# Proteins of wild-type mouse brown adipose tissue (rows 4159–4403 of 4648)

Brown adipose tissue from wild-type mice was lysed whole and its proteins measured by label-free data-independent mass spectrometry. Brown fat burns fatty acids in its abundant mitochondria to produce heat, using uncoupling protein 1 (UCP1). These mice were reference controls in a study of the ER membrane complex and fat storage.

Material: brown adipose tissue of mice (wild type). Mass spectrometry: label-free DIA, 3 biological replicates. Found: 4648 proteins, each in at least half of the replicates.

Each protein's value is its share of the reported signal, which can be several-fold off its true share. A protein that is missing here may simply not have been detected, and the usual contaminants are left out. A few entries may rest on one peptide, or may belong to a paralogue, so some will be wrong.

rank	gene	description	abundance (ppm)	detected_in
4159	Fkbp15	FK506-binding protein 15	3.6	3/3
4160	Wdr12	Ribosome biogenesis protein WDR12	3.6	3/3
4161	Ube2g2	Ubiquitin-conjugating enzyme E2 G2	3.6	3/3
4162	Aspscr1	Tether containing UBX domain for GLUT4	3.6	3/3
4163	Fnbp1	Formin-binding protein 1	3.6	3/3
4164	Slc2a1	Solute carrier family 2, facilitated glucose transporter member 1	3.6	3/3
4165	Sh3pxd2a	SH3 and PX domain-containing protein 2A	3.6	3/3
4166	Tspan3	Tetraspanin-3	3.6	3/3
4167	Ublcp1	Ubiquitin-like domain-containing CTD phosphatase 1	3.6	3/3
4168	Pus10	tRNA pseudouridine synthase Pus10	3.6	3/3
4169	Nop2	28S rRNA (cytosine-C(5))-methyltransferase	3.6	3/3
4170	Agap3	Arf-GAP with GTPase, ANK repeat and PH domain-containing protein 3	3.6	3/3
4171	Cyp4v2	Cytochrome P450 4V2	3.5	3/3
4172	Arhgap5	Rho GTPase-activating protein 5	3.5	3/3
4173	Zpr1	Zinc finger protein ZPR1	3.5	3/3
4174	Gmds	GDP-mannose 4,6 dehydratase	3.5	3/3
4175	Pik3c3	Phosphatidylinositol 3-kinase catalytic subunit type 3	3.5	3/3
4176	Klhl41	Kelch-like protein 41	3.5	2/3
4177	Vps52	Vacuolar protein sorting-associated protein 52 homolog	3.5	2/3
4178	Minpp1	Multiple inositol polyphosphate phosphatase 1	3.5	3/3
4179	Arl15	ADP-ribosylation factor-like protein 15	3.5	3/3
4180	Pxmp2	Peroxisomal membrane protein 2	3.5	3/3
4181	Cog5	Conserved oligomeric Golgi complex subunit 5	3.4	2/3
4182	Stk25	Serine/threonine-protein kinase 25	3.4	3/3
4183	Pank3	Pantothenate kinase 3	3.4	3/3
4184	Cnot9	CCR4-NOT transcription complex subunit 9	3.4	3/3
4185	Ipo4	Importin-4	3.4	3/3
4186	Pip4k2b	Phosphatidylinositol 5-phosphate 4-kinase type-2 beta	3.4	3/3
4187	Commd5	COMM domain-containing protein 5	3.4	3/3
4188	Synpo2	Synaptopodin-2	3.4	3/3
4189	Gabpa	GA-binding protein alpha chain	3.4	3/3
4190	Pcid2	PCI domain-containing protein 2	3.4	3/3
4191	Apob	Apolipoprotein B-100	3.4	3/3
4192	Epb41l3	Band 4.1-like protein 3	3.4	3/3
4193	Bicd1	Protein bicaudal D homolog 1	3.4	3/3
4194	Ushbp1	Harmonin-binding protein USHBP1	3.4	3/3
4195	Abcb1a	ATP-dependent translocase ABCB1	3.4	3/3
4196	Qrich1	Transcriptional regulator QRICH1	3.4	3/3
4197	Naa40	N-alpha-acetyltransferase 40	3.4	3/3
4198	Npl	N-acetylneuraminate lyase	3.4	3/3
4199	Faim	Fas apoptotic inhibitory molecule 1	3.4	3/3
4200	Gnpnat1	Glucosamine 6-phosphate N-acetyltransferase	3.3	3/3
4201	Maz/Patz1	Myc-associated zinc finger protein	3.3	3/3
4202	Fastk	Fas-activated serine/threonine kinase	3.3	3/3
4203	Dcaf11	DDB1- and CUL4-associated factor 11	3.3	2/3
4204	Spg21	Maspardin	3.3	3/3
4205	Glmn	Glomulin	3.3	3/3
4206	Sel1l	Protein sel-1 homolog 1	3.3	3/3
4207	Atg12	Ubiquitin-like protein ATG12	3.3	2/3
4208	Kif13a	Kinesin-like protein KIF13A	3.3	3/3
4209	Paxx	Protein PAXX	3.3	3/3
4210	Antkmt	Adenine nucleotide translocase lysine N-methyltransferase	3.3	3/3
4211	Epm2aip1	EPM2A-interacting protein 1	3.3	3/3
4212	Ncoa5	Nuclear receptor coactivator 5	3.3	3/3
4213	Prpf38a	Pre-mRNA-splicing factor 38A	3.3	2/3
4214	Nop10	H/ACA ribonucleoprotein complex subunit 3	3.3	3/3
4215	Vrk3	Serine/threonine-protein kinase VRK3	3.3	3/3
4216	Sec61a2	Protein transport protein Sec61 subunit alpha isoform 2	3.3	3/3
4217	Eif2ak2	Interferon-induced, double-stranded RNA-activated protein kinase	3.2	3/3
4218	Mien1	Migration and invasion enhancer 1	3.2	3/3
4219	Ttc19	Tetratricopeptide repeat protein 19, mitochondrial	3.2	2/3
4220	Manba	Beta-mannosidase	3.2	3/3
4221	Zmiz1/Zmiz2	Zinc finger MIZ domain-containing protein 1	3.2	3/3
4222	Larp4b	La-related protein 4B	3.2	3/3
4223	Nufip2	FMR1-interacting protein NUFIP2	3.2	3/3
4224	Sec11c	Signal peptidase complex catalytic subunit SEC11C	3.2	3/3
4225	Gtpbp3	5-taurinomethyluridine-[tRNA] synthase subunit GTPB3, mitochondrial	3.2	3/3
4226	Gabarap	Gamma-aminobutyric acid receptor-associated protein	3.2	3/3
4227	Phactr4	Phosphatase and actin regulator 4	3.2	2/3
4228	Znf330	Zinc finger protein 330	3.2	3/3
4229	Znf638	Zinc finger protein 638	3.2	2/3
4230	Prkch	Protein kinase C eta type	3.2	3/3
4231	Ppp1r2	Protein phosphatase inhibitor 2	3.2	3/3
4232	Gnb5	Guanine nucleotide-binding protein subunit beta-5	3.2	3/3
4233	Snx4	Sorting nexin-4	3.2	3/3
4234	Abcc9	ATP-binding cassette sub-family C member 9	3.2	3/3
4235	Tcof1	Treacle protein	3.2	3/3
4236	Trim72	Tripartite motif-containing protein 72	3.2	2/3
4237	Ankrd28	Serine/threonine-protein phosphatase 6 regulatory ankyrin repeat subunit A	3.2	3/3
4238	Uprt	Uracil phosphoribosyltransferase homolog	3.2	3/3
4239	Ptgs1	Prostaglandin G/H synthase 1	3.1	3/3
4240	Fbxo21	F-box only protein 21	3.1	3/3
4241	Cd74	H-2 class II histocompatibility antigen gamma chain	3.1	3/3
4242	C1ra	Complement C1r-A subcomponent	3.1	3/3
4243	Gypc	Glycophorin-C	3.1	2/3
4244	Gucy1a1	Guanylate cyclase soluble subunit alpha-1	3.1	3/3
4245	Rabep1	Rab GTPase-binding effector protein 1	3.1	3/3
4246	Mtss1	Protein MTSS 1	3.1	3/3
4247	Il1rap	Interleukin-1 receptor accessory protein	3.1	3/3
4248	Pes1	Pescadillo homolog	3.1	3/3
4249	Icam1	Intercellular adhesion molecule 1	3.1	3/3
4250	Thoc5	THO complex subunit 5 homolog	3.1	3/3
4251	Sqstm1	Sequestosome-1	3.1	3/3
4252	Nelfcd	Negative elongation factor D	3.1	2/3
4253	Ifih1	Interferon-induced helicase C domain-containing protein 1	3.1	3/3
4254	Inf2	Inverted formin-2	3.1	3/3
4255	Rbm10	RNA-binding protein 10	3.1	3/3
4256	Setd7	Histone-lysine N-methyltransferase SETD7	3	3/3
4257	Hpca/Ncald	Neuron-specific calcium-binding protein hippocalcin	3	3/3
4258	Unc45a	Protein unc-45 homolog A	3	2/3
4259	Serinc1	Serine incorporator 1	3	3/3
4260	C1qa	Complement C1q subcomponent subunit A	3	3/3
4261	Brd4	Bromodomain-containing protein 4	3	3/3
4262	Ube4b	Ubiquitin conjugation factor E4 B	3	3/3
4263	Cdk11b	Cyclin-dependent kinase 11B	3	3/3
4264	Ift70a2	Intraflagellar transport protein 70A2	3	3/3
4265	Rnf31	E3 ubiquitin-protein ligase RNF31	3	3/3
4266	Rab32	Ras-related protein Rab-32	3	3/3
4267	Nrip2	Nuclear receptor-interacting protein 2	3	3/3
4268	Cdk17	Cyclin-dependent kinase 17	3	3/3
4269	Serpina10	Protein Z-dependent protease inhibitor	3	3/3
4270	Dock6	Dedicator of cytokinesis protein 6	3	3/3
4271	Tedc1	Tubulin epsilon and delta complex protein 1	3	2/3
4272	Etfbkmt	Electron transfer flavoprotein beta subunit lysine methyltransferase	2.9	3/3
4273	Tubgcp2	Gamma-tubulin complex component 2	2.9	3/3
4274	Ngp	Neutrophilic granule protein	2.9	3/3
4275	Ak4	Adenylate kinase 4, mitochondrial	2.9	3/3
4276	Nol3	Nucleolar protein 3	2.9	3/3
4277	D3Ertd751e	UPF0462 protein C4orf33 homolog	2.9	2/3
4278	Obscn	Obscurin	2.9	2/3
4279	Gipc1	PDZ domain-containing protein GIPC1	2.9	3/3
4280	Bet1l	BET1-like protein	2.9	3/3
4281	Dtx3l	E3 ubiquitin-protein ligase DTX3L	2.9	3/3
4282	Accs	1-aminocyclopropane-1-carboxylate synthase-like protein 1	2.9	3/3
4283	Cdk9	Cyclin-dependent kinase 9	2.9	3/3
4284	St3gal6	Type 2 lactosamine alpha-2,3-sialyltransferase	2.9	3/3
4285	Zcchc8	Zinc finger CCHC domain-containing protein 8	2.9	3/3
4286	Rhbdd2	Rhomboid domain-containing protein 2	2.9	3/3
4287	Alg1	Chitobiosyldiphosphodolichol beta-mannosyltransferase	2.9	3/3
4288	Fnbp1l	Formin-binding protein 1-like	2.9	3/3
4289	Me2	NAD-dependent malic enzyme, mitochondrial	2.9	2/3
4290	Ddx18	ATP-dependent RNA helicase DDX18	2.9	3/3
4291	Cbfb	Core-binding factor subunit beta	2.9	3/3
4292	Pea15	Astrocytic phosphoprotein PEA-15	2.9	3/3
4293	Rcc1l	RCC1-like G exchanging factor-like protein	2.9	3/3
4294	Sat2	Thialysine N-epsilon-acetyltransferase	2.8	2/3
4295	Mmrn2	Multimerin-2	2.8	3/3
4296	Wapl	Wings apart-like protein homolog	2.8	3/3
4297	Slc33a1	Acetyl-coenzyme A transporter 1	2.8	3/3
4298	Phldb1	Pleckstrin homology-like domain family B member 1	2.8	3/3
4299	Hypk	Huntingtin-interacting protein K	2.8	3/3
4300	Tbk1	Serine/threonine-protein kinase TBK1	2.8	3/3
4301	Nabp2	SOSS complex subunit B1	2.8	3/3
4302	Tcn2	Transcobalamin-2	2.8	3/3
4303	Itgb2	Integrin beta-2	2.8	3/3
4304	Timm10b	Mitochondrial import inner membrane translocase subunit Tim10 B	2.8	3/3
4305	Myof	Myoferlin	2.8	3/3
4306	Mlf2	Myeloid leukemia factor 2	2.8	3/3
4307	Ugt1a7	UDP-glucuronosyltransferase 1A7	2.8	3/3
4308	F13b	Coagulation factor XIII B chain	2.8	3/3
4309	Rrp12	RRP12-like protein	2.7	3/3
4310	Tysnd1	Peroxisomal leader peptide-processing protease	2.7	3/3
4311	Prkce	Protein kinase C epsilon type	2.7	3/3
4312	Ptma	Prothymosin alpha	2.7	3/3
4313	Lyve1	Lymphatic vessel endothelial hyaluronic acid receptor 1	2.7	2/3
4314	Znf354c	Zinc finger protein 354C	2.7	2/3
4315	Stard10	START domain-containing protein 10	2.7	2/3
4316	Mtmr3	Phosphatidylinositol-3,5-bisphosphate 3-phosphatase MTMR3	2.7	3/3
4317	Itpkc	Inositol-trisphosphate 3-kinase C	2.7	3/3
4318	Cux1	Protein CASP	2.7	3/3
4319	Aup1	Lipid droplet-regulating VLDL assembly factor AUP1	2.7	3/3
4320	Prcp	Lysosomal Pro-X carboxypeptidase	2.7	3/3
4321	Rint1	RAD50-interacting protein 1	2.7	3/3
4322	Q9D937	Uncharacterized protein C11orf98 homolog	2.7	3/3
4323	Ylpm1	YLP motif-containing protein 1	2.7	3/3
4324	Ints8	Integrator complex subunit 8	2.7	3/3
4325	Rgs3	Regulator of G-protein signaling 3	2.7	3/3
4326	Itga5	Integrin alpha-5	2.7	2/3
4327	Cpd	Carboxypeptidase D	2.7	3/3
4328	Erlec1	Endoplasmic reticulum lectin 1	2.7	3/3
4329	Rnf181	E3 ubiquitin-protein ligase RNF181	2.7	3/3
4330	Ociad2	OCIA domain-containing protein 2	2.6	3/3
4331	Rnf185	E3 ubiquitin-protein ligase RNF185	2.6	2/3
4332	Msh2	DNA mismatch repair protein Msh2	2.6	3/3
4333	Rap1gap	Rap1 GTPase-activating protein 1	2.6	3/3
4334	Glipr2	Golgi-associated plant pathogenesis-related protein 1	2.6	2/3
4335	Qtrt2	Queuine tRNA-ribosyltransferase accessory subunit 2	2.6	2/3
4336	Podn	Podocan	2.6	3/3
4337	Wdfy4	WD repeat- and FYVE domain-containing protein 4	2.6	3/3
4338	Wls	Protein wntless homolog	2.6	2/3
4339	Trappc9	Trafficking protein particle complex subunit 9	2.6	3/3
4340	Npr1	Atrial natriuretic peptide receptor 1	2.6	3/3
4341	Mindy2	Ubiquitin carboxyl-terminal hydrolase MINDY-2	2.6	3/3
4342	Trir	Telomerase RNA component interacting RNase	2.6	2/3
4343	Ltn1	E3 ubiquitin-protein ligase listerin	2.6	3/3
4344	Vipas39	Spermatogenesis-defective protein 39 homolog	2.6	3/3
4345	Ctps1	CTP synthase 1	2.6	2/3
4346	Cd209d	CD209 antigen-like protein D	2.6	3/3
4347	Plekho2	Pleckstrin homology domain-containing family O member 2	2.6	3/3
4348	Vwf	von Willebrand factor	2.6	3/3
4349	Hfe	Hereditary hemochromatosis protein homolog	2.5	2/3
4350	Sema4b	Semaphorin-4B	2.5	2/3
4351	Alg11	GDP-Man:Man(3)GlcNAc(2)-PP-Dol alpha-1,2-mannosyltransferase	2.5	3/3
4352	Rhoq	Rho-related GTP-binding protein RhoQ	2.5	3/3
4353	Cnot7	CCR4-NOT transcription complex subunit 7	2.5	3/3
4354	Sra1	Steroid receptor RNA activator 1	2.5	3/3
4355	Prkag2	5'-AMP-activated protein kinase subunit gamma-2	2.5	2/3
4356	Atp11c	Phospholipid-transporting ATPase 11C	2.5	2/3
4357	Wdr43	WD repeat-containing protein 43	2.5	3/3
4358	Hspb6	Heat shock protein beta-6	2.5	2/3
4359	Bola2	BolA-like protein 2	2.5	3/3
4360	Znfx1	NFX1-type zinc finger-containing protein 1	2.5	3/3
4361	Nnmt	Nicotinamide N-methyltransferase	2.5	2/3
4362	Gtf3c5	General transcription factor 3C polypeptide 5	2.5	3/3
4363	Ppp1r12c	Protein phosphatase 1 regulatory subunit 12C	2.5	3/3
4364	Psat1	Phosphoserine aminotransferase	2.4	3/3
4365	Snx7	Sorting nexin-7	2.4	3/3
4366	Sts	Steryl-sulfatase	2.4	3/3
4367	Alg9	Alpha-1,2-mannosyltransferase ALG9	2.4	3/3
4368	Q9CYI0	Protein Njmu-R1	2.4	3/3
4369	Gas1	Growth arrest-specific protein 1	2.4	3/3
4370	Kifbp	KIF-binding protein	2.4	3/3
4371	Exosc4	Exosome complex component RRP41	2.4	3/3
4372	Ighv1-84	Immunoglobulin heavy variable 1-84	2.4	3/3
4373	Oma1	Metalloendopeptidase OMA1, mitochondrial	2.4	2/3
4374	Taf9b/Taf9	Transcription initiation factor TFIID subunit 9B	2.4	3/3
4375	Hspa13	Heat shock 70 kDa protein 13	2.4	2/3
4376	Tbl1xr1/Tbl1x	F-box-like/WD repeat-containing protein TBL1XR1	2.4	3/3
4377	Sumo3	Small ubiquitin-related modifier 3	2.4	3/3
4378	Mta1/Mta3	Metastasis-associated protein MTA1	2.4	3/3
4379	Cog4	Conserved oligomeric Golgi complex subunit 4	2.4	3/3
4380	Akr1c13	Aldo-keto reductase family 1 member C13	2.4	3/3
4381	Prkca	Protein kinase C alpha type	2.4	3/3
4382	Strn4/Strn3	Striatin-4	2.4	3/3
4383	Akap10	A-kinase anchor protein 10, mitochondrial	2.4	3/3
4384	Nceh1	Neutral cholesterol ester hydrolase 1	2.4	3/3
4385	Cyp4f14	Leukotriene-B4 omega-hydroxylase 3	2.3	3/3
4386	Safb2	Scaffold attachment factor B2	2.3	2/3
4387	Nup188	Nucleoporin NUP188	2.3	3/3
4388	IntS13	Integrator complex subunit 13	2.3	3/3
4389	Itga3	Integrin alpha-3	2.3	3/3
4390	Gtpbp6	Putative GTP-binding protein 6	2.3	3/3
4391	Cdk16	Cyclin-dependent kinase 16	2.3	3/3
4392	Rgl2	Ral guanine nucleotide dissociation stimulator-like 2	2.3	3/3
4393	Epha2	Ephrin type-A receptor 2	2.3	3/3
4394	Pex1	Peroxisomal ATPase PEX1	2.3	3/3
4395	Atpsckmt	ATP synthase subunit C lysine N-methyltransferase	2.3	3/3
4396	Ebf1	Transcription factor COE1	2.3	2/3
4397	Gpn1	GPN-loop GTPase 1	2.3	2/3
4398	Ubr1	E3 ubiquitin-protein ligase UBR1	2.3	3/3
4399	Vamp7	Vesicle-associated membrane protein 7	2.3	3/3
4400	Aebp1	Adipocyte enhancer-binding protein 1	2.3	3/3
4401	Idnk	Probable gluconokinase	2.2	2/3
4402	Plcb1	1-phosphatidylinositol 4,5-bisphosphate phosphodiesterase beta-1	2.2	3/3
4403	Gatad2a	Transcriptional repressor p66 alpha	2.2	3/3